## CG9947, isoform A (CG9947-RA), Drosophila melanogaster

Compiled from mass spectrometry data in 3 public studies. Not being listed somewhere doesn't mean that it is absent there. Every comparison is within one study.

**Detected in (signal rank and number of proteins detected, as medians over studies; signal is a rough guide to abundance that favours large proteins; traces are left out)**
  S2R+ cells — rank 1300 of 4200 (1 study)
  midgut — rank 1100 of 2400 (1 study)
  head — rank 3500 of 5300 (1 study)